# Rattus norvegicus LIM domain kinase 2 (Limk2) [P53670]

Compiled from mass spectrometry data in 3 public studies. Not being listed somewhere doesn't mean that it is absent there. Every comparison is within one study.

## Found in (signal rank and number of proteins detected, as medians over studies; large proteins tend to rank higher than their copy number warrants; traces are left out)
• frontal cortex [#3500 of 6700 (1 study)]

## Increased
• hippocampus of young (1.5-month-old) male rats; NHE6 knockout vs wild type: 1.4× (n=7)
• hippocampus of 8.5-month-old male rats; NHE6 knockout vs wild type: 1.5× (n=7)

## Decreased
• colonic epithelial cells isolated from male Wistar Munich rats; bile acid diet (1% w/w, 10 days) vs control diet: 1.3× (n=5)